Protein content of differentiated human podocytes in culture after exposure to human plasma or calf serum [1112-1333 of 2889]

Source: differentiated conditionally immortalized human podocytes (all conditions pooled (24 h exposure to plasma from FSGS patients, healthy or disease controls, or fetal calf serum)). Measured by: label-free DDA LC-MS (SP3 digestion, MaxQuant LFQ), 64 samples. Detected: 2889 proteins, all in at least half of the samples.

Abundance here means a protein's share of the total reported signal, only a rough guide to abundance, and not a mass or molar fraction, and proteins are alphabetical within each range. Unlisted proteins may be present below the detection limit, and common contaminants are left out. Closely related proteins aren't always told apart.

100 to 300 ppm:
Gene	Accession	Protein name
ACADM	P11310	Medium-chain specific acyl-CoA dehydrogenase, mitochondrial
AP3B1	O00203	AP-3 complex subunit beta-1
DAZAP1	Q96EP5	DAZ-associated protein 1
FKBP2	P26885	Peptidyl-prolyl cis-trans isomerase FKBP2
MAN2A1	Q16706	Alpha-mannosidase 2
MPRIP	Q6WCQ1	Myosin phosphatase Rho-interacting protein
PITPNA	Q00169	Phosphatidylinositol transfer protein alpha isoform
PRPS2	P11908	Ribose-phosphate pyrophosphokinase 2

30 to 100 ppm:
Gene	Accession	Protein name
ABCB1	P08183	ATP-dependent translocase ABCB1
ABCD3	P28288	ATP-binding cassette sub-family D member 3
ABLIM3	O94929	Actin-binding LIM protein 3
ACAA1	P09110	3-ketoacyl-CoA thiolase, peroxisomal
ACBD3	Q9H3P7	Golgi resident protein GCP60
ACIN1	Q9UKV3	Apoptotic chromatin condensation inducer in the nucleus
ACOX1	Q15067	Peroxisomal acyl-coenzyme A oxidase 1
ACSL1	P33121	Long-chain-fatty-acid--CoA ligase 1
ACSL4	O60488	Long-chain-fatty-acid--CoA ligase 4
ACTL6A	O96019	Actin-like protein 6A
ADD1	P35611	Alpha-adducin
ADRM1	Q16186	Proteasomal ubiquitin receptor ADRM1
AFG3L2	Q9Y4W6	Mitochondrial inner membrane m-AAA protease component AFG3L2
AKR7A2	O43488	Aflatoxin B1 aldehyde reductase member 2
AP2A2	O94973	AP-2 complex subunit alpha-2
AP3D1	O14617	AP-3 complex subunit delta-1
APEH	P13798	Acylamino-acid-releasing enzyme
ARPP19	P56211	cAMP-regulated phosphoprotein 19
ASL	P04424	Argininosuccinate lyase
ATP13A1	Q9HD20	Endoplasmic reticulum transmembrane helix translocase
BCLAF1	Q9NYF8	Bcl-2-associated transcription factor 1
BIN1	B7Z6Y2	Myc box-dependent-interacting protein 1
BTF3	P20290	Transcription factor BTF3
BZW2	Q9Y6E2	eIF5-mimic protein 1
CALU	O43852	Calumenin
CAP2	P40123	Adenylyl cyclase-associated protein 2
CAPZA2	P47755	F-actin-capping protein subunit alpha-2
CAV2	P51636	Caveolin-2
CD151	P48509	CD151 antigen
CD59	P13987	CD59 glycoprotein
CDCP1	Q9H5V8	CUB domain-containing protein 1
CHD4	Q14839	Chromodomain-helicase-DNA-binding protein 4
CIRBP	Q14011	Cold-inducible RNA-binding protein
CISD2	Q8N5K1	CDGSH iron-sulfur domain-containing protein 2
CLIP1	P30622	CAP-Gly domain-containing linker protein 1
CMAS	Q8NFW8	N-acylneuraminate cytidylyltransferase
COPS2	P61201	COP9 signalosome complex subunit 2
CPOX	P36551	Oxygen-dependent coproporphyrinogen-III oxidase, mitochondrial
CRTAP	O75718	Cartilage-associated protein
CUL3	Q13618	Cullin-3
CUL5	Q93034	Cullin-5
DAB2	P98082	Disabled homolog 2
DECR1	Q16698	2,4-dienoyl-CoA reductase [(3E)-enoyl-CoA-producing], mitochondrial
DENR	O43583	Density-regulated protein
DHFR	P00374	Dihydrofolate reductase
DKC1	O60832	H/ACA ribonucleoprotein complex subunit DKC1
DNAJA1	P31689	DnaJ homolog subfamily A member 1
DNAJC13	O75165	DnaJ homolog subfamily C member 13
DNAJC7	Q99615	DnaJ homolog subfamily C member 7
DNAJC8	O75937	DnaJ homolog subfamily C member 8
DNAJC9	Q8WXX5	DnaJ homolog subfamily C member 9
EDF1	O60869	Endothelial differentiation-related factor 1
EIF2A	Q9BY44	Eukaryotic translation initiation factor 2A
EIF3I	Q13347	Eukaryotic translation initiation factor 3 subunit I
EIF3M	Q7L2H7	Eukaryotic translation initiation factor 3 subunit M
EIF4A2	Q14240	Eukaryotic initiation factor 4A-II
EIF4E	P06730	Eukaryotic translation initiation factor 4E
EIF4G2	P78344	Eukaryotic translation initiation factor 4 gamma 2
EMC2	Q15006	ER membrane protein complex subunit 2
EML4	Q9HC35	Echinoderm microtubule-associated protein-like 4
ENAH	Q8N8S7	Protein enabled homolog
ERGIC3	Q9Y282	Endoplasmic reticulum-Golgi intermediate compartment protein 3
ERLIN1	O75477	Erlin-1
EXOC8	Q8IYI6	Exocyst complex component 8
FAM120A	Q9NZB2	Constitutive coactivator of PPAR-gamma-like protein 1
FAM162A	Q96A26	Protein FAM162A
FAM50A	Q14320	Protein FAM50A
FAM98B	Q52LJ0	Protein FAM98B
FMNL2	Q96PY5	Formin-like protein 2
FUS	P35637	RNA-binding protein FUS
GALK1	P51570	Galactokinase
GMPPB	Q9Y5P6	Mannose-1-phosphate guanylyltransferase catalytic subunit beta
GNAQ	P50148	Guanine nucleotide-binding protein G(q) subunit alpha
GNPDA1	P46926	Glucosamine-6-phosphate deaminase 1
GOLGB1	Q14789	Golgin subfamily B member 1
GPX4	P36969	Phospholipid hydroperoxide glutathione peroxidase GPX4
HDAC2	Q92769	Histone deacetylase 2
HGS	O14964	Hepatocyte growth factor-regulated tyrosine kinase substrate
HNRNPH2	P55795	Heterogeneous nuclear ribonucleoprotein H2
IL4I1	Q96RQ9	L-amino-acid oxidase
IST1	P53990	IST1 homolog
JUP	P14923	Junction plakoglobin
KIF2A	O00139	Kinesin-like protein KIF2A
KPNA6/KPNA5	O60684	Importin subunit alpha-7
L3HYPDH	Q96EM0	Trans-3-hydroxy-L-proline dehydratase
LBR	Q14739	Delta(14)-sterol reductase LBR
LIG1	P18858	DNA ligase 1
LIMS3	A0A0J9YXC7	LIM and senescent cell antigen-like-containing domain protein
LMCD1	Q9NZU5	LIM and cysteine-rich domains protein 1
LMF2	Q9BU23	Lipase maturation factor 2
LRP1	Q07954	Prolow-density lipoprotein receptor-related protein 1
MACROH2A2	Q9P0M6	Core histone macro-H2A.2
MAGT1	Q9H0U3	Dolichyl-diphosphooligosaccharide--protein glycosyltransferase subunit MAGT1
MAP7D1	Q3KQU3	MAP7 domain-containing protein 1
MAVS	Q7Z434	Mitochondrial antiviral-signaling protein
MCTS1	Q9ULC4	Malignant T-cell-amplified sequence 1
METAP1	P53582	Methionine aminopeptidase 1
METAP2	P50579	Methionine aminopeptidase 2
MICAL2	O94851	[F-actin]-monooxygenase MICAL2
MOB4	Q9Y3A3	MOB-like protein phocein
MRE11	P49959	Double-strand break repair protein MRE11
MRPS22	P82650	Small ribosomal subunit protein mS22
MSH6	P52701	DNA mismatch repair protein Msh6
MTHFD2	P13995	Bifunctional methylenetetrahydrofolate dehydrogenase/cyclohydrolase, mitochondrial
MYL6	P60660	Myosin light polypeptide 6
NACA	Q13765	Nascent polypeptide-associated complex subunit alpha
NCAM1	P13591	Neural cell adhesion molecule 1
NCBP1	Q09161	Nuclear cap-binding protein subunit 1
NDUFA10	O95299	NADH dehydrogenase [ubiquinone] 1 alpha subcomplex subunit 10, mitochondrial
NDUFB10	O96000	NADH dehydrogenase [ubiquinone] 1 beta subcomplex subunit 10
NFKB2	Q00653	Nuclear factor NF-kappa-B p100 subunit
NIPSNAP1	Q9BPW8	Protein NipSnap homolog 1
NIPSNAP3A	Q9UFN0	Protein NipSnap homolog 3A
NIT2	Q9NQR4	Omega-amidase NIT2
NOP2	P46087	28S rRNA (cytosine(4447)-C(5))-methyltransferase
NSDHL	Q15738	Sterol-4-alpha-carboxylate 3-dehydrogenase, decarboxylating
NT5DC1	Q5TFE4	5'-nucleotidase domain-containing protein 1
NUDT21	O43809	Cleavage and polyadenylation specificity factor subunit 5
NUP155	O75694	Nuclear pore complex protein Nup155
OAS3	Q9Y6K5	2'-5'-oligoadenylate synthase 3
OSBP	P22059	Oxysterol-binding protein 1
P3H1	Q32P28	Prolyl 3-hydroxylase 1
PABPN1	Q86U42	Polyadenylate-binding protein 2
PAPSS1	O43252	Bifunctional 3'-phosphoadenosine 5'-phosphosulfate synthase 1
PCK2	Q16822	Phosphoenolpyruvate carboxykinase [GTP], mitochondrial
PCYT2	Q99447	Ethanolamine-phosphate cytidylyltransferase
PEG10	Q86TG7	Retrotransposon-derived protein PEG10
PFN2	C9J0J7	Profilin
PMM2	O15305	Phosphomannomutase 2
POLR2B	P30876	DNA-directed RNA polymerase II subunit RPB2
PPA2	Q9H2U2	Inorganic pyrophosphatase 2, mitochondrial
PPP2R2A	P63151	Serine/threonine-protein phosphatase 2A 55 kDa regulatory subunit B alpha isoform
PRKACB	P22694	cAMP-dependent protein kinase catalytic subunit beta
PRPF3	O43395	U4/U6 small nuclear ribonucleoprotein Prp3
PRPF6	O94906	Pre-mRNA-processing factor 6
PRRC2C	Q9Y520	Protein PRRC2C
PSMB8	P28062	Proteasome subunit beta type-8
PTBP3	O95758	Polypyrimidine tract-binding protein 3
PYCR1	P32322	Pyrroline-5-carboxylate reductase 1, mitochondrial
PYM1	Q9BRP8	Partner of Y14 and mago
QKI	Q96PU8	KH domain-containing RNA-binding protein QKI
RAB18	Q9NP72	Ras-related protein Rab-18
RAB35	Q15286	Ras-related protein Rab-35
RBM25	P49756	RNA-binding protein 25
RBM4/RBM4B	Q9BWF3	RNA-binding protein 4
RCC2	Q9P258	Protein RCC2
REXO2	Q9Y3B8	Oligoribonuclease, mitochondrial
RFC2	P35250	Replication factor C subunit 2
RFTN1	Q14699	Raftlin
RHOG	P84095	Rho-related GTP-binding protein RhoG
RPA2	P15927	Replication protein A 32 kDa subunit
S100A6	P06703	Protein S100-A6
SAFB	Q15424	Scaffold attachment factor B1
SAMM50	Q9Y512	Sorting and assembly machinery component 50 homolog
SAP18	O00422	Histone deacetylase complex subunit SAP18
SCIN	Q9Y6U3	Scinderin
SDC4	P31431	Syndecan-4
SDHB	P21912	Succinate dehydrogenase [ubiquinone] iron-sulfur subunit, mitochondrial
SEC23IP	Q9Y6Y8	SEC23-interacting protein
SEC24C	P53992	Protein transport protein Sec24C
SEPTIN8	Q92599	Septin-8
SF3A3	Q12874	Splicing factor 3A subunit 3
SGPL1	O95470	Sphingosine-1-phosphate lyase 1
SH3GLB1	Q9Y371	Endophilin-B1
SHMT1	P34896	Serine hydroxymethyltransferase, cytosolic
SIRPA	P78324	Tyrosine-protein phosphatase non-receptor type substrate 1
SLC29A1	Q99808	Equilibrative nucleoside transporter 1
SLC3A2	P08195	Amino acid transporter heavy chain SLC3A2
SMARCC2	Q8TAQ2	SWI/SNF complex subunit SMARCC2
SNAP23	O00161	Synaptosomal-associated protein 23
SNRPC	P09234	U1 small nuclear ribonucleoprotein C
SNU13	P55769	NHP2-like protein 1
SNX3	O60493	Sorting nexin-3
SPCS3	P61009	Signal peptidase complex subunit 3
SRC	P12931	Proto-oncogene tyrosine-protein kinase Src
SRRM1	Q8IYB3	Serine/arginine repetitive matrix protein 1
SSR3	Q9UNL2	Translocon-associated protein subunit gamma
STK24	Q9Y6E0	Serine/threonine-protein kinase 24
STRAP	Q9Y3F4	Serine-threonine kinase receptor-associated protein
STX7	O15400	Syntaxin-7
SUCLG1	P53597	Succinate--CoA ligase [ADP/GDP-forming] subunit alpha, mitochondrial
SUGT1	Q9Y2Z0	Protein SGT1 homolog
SUPT5H	O00267	Transcription elongation factor SPT5
SURF4	O15260	Surfeit locus protein 4
TAP1	Q03518	Antigen peptide transporter 1
TAX1BP3	O14907	Tax1-binding protein 3
TGOLN2	O43493	Trans-Golgi network integral membrane protein 2
THUMPD1	Q9NXG2	THUMP domain-containing protein 1
TIMM44	O43615	Mitochondrial import inner membrane translocase subunit TIM44
TM9SF1	O15321	Transmembrane 9 superfamily member 1
TM9SF2	Q99805	Transmembrane 9 superfamily member 2
TMCO1	Q9UM00	Calcium load-activated calcium channel
TMED7	Q9Y3B3	Transmembrane emp24 domain-containing protein 7
TNFAIP8	O95379	Tumor necrosis factor alpha-induced protein 8
TOMM34	Q15785	Mitochondrial import receptor subunit TOM34
TOMM40	O96008	Mitochondrial import receptor subunit TOM40 homolog
TRA2B	P62995	Transformer-2 protein homolog beta
TRAM1	Q15629	Translocating chain-associated membrane protein 1
TRIO	O75962	Triple functional domain protein
TSG101	Q99816	Tumor susceptibility gene 101 protein
TUBB2A	Q13885	Tubulin beta-2A chain
TUBB3	Q13509	Tubulin beta-3 chain
TXNDC5	Q8NBS9	Thioredoxin domain-containing protein 5
UBL5	Q9BZL1	Ubiquitin-like protein 5
UCHL5	Q5LJA5	Ubiquitin carboxyl-terminal hydrolase
UFL1	O94874	E3 UFM1-protein ligase 1
VAMP8	Q9BV40	Vesicle-associated membrane protein 8
VPS29	Q9UBQ0	Vacuolar protein sorting-associated protein 29
VPS4B	O75351	Vacuolar protein sorting-associated protein 4B
VPS52	Q8N1B4	Vacuolar protein sorting-associated protein 52 homolog
WDR18	Q9BV38	WD repeat-containing protein 18
ZNF185	O15231	Zinc finger protein 185
ZNF207	O43670	BUB3-interacting and GLEBS motif-containing protein ZNF207
ZRANB2	O95218	Zinc finger Ran-binding domain-containing protein 2